Title: Zymomonas mobilis ZMO1728 (Uncharacterized protein)

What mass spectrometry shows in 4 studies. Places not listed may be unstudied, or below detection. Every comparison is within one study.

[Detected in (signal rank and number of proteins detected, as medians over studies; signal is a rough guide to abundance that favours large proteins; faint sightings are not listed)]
  cultured cells  rank 1000 of 1600 (2 studies, 940 to 1100)

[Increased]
  Zymomonas mobilis ZM4 cells grown in rich medium with glucose; aerobic vs anaerobic growth, rich medium, growth phase: 1.8x (n=3)
  Zymomonas mobilis ZM4 cells grown in rich medium with glucose; aerobic vs anaerobic growth, rich medium, stationary phase: 1.7x (n=3)
  Zymomonas mobilis ZM4 cells grown in minimal medium with glucose vs Zymomonas mobilis ZM4 cells grown in rich medium with glucose; minimal vs rich medium, anaerobic, growth phase: 2.2x (n=3)
  Zymomonas mobilis ZM4 cells grown in minimal medium with glucose vs Zymomonas mobilis ZM4 cells grown in rich medium with glucose; minimal vs rich medium, anaerobic, stationary phase: 1.9x (n=3)
  Zymomonas mobilis ZM4 cultures grown anaerobically; 50% hydrolysate vs minimal medium: 2.2x (n=3)
  Zymomonas mobilis ZM4 cultures grown anaerobically; 100% hydrolysate vs minimal medium: 2x (n=3)

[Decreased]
  extracellular fraction (culture supernatant) of Zymomonas mobilis ZM4 expressing Caulobacter crescentus glycosyl hydrolase GH3; cellobiose-adapted growth vs glucose growth: 5.8x (n=3)
  extracellular fraction (culture supernatant) of Zymomonas mobilis ZM4 expressing Caulobacter crescentus glycosyl hydrolase GH3; sucrose-adapted growth vs glucose growth: 3.6x (n=3)